CTHT_0008230 VLRF1 domain-containing protein in Chaetomium thermophilum

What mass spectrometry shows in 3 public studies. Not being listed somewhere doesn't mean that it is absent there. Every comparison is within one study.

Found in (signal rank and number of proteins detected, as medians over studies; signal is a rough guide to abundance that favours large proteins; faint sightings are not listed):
* cultured cells	no. 930 of 5000 (1 study)

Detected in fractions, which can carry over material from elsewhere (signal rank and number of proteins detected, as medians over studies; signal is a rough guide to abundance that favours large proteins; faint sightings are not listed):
* cultured cells, high-molecular-weight SEC fractions	no. 640 of 3000 (1 study)

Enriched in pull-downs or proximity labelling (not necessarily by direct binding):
* SND3-TwinStrep/CCDC47-FLAG pull-down vs wild-type control pull-down, both in the ribosome-pellet fraction — ribosome-pellet fraction of anti-FLAG pull-downs from Chaetomium thermophilum membranes — quantified only in SND3/CCDC47 pellet (n=4)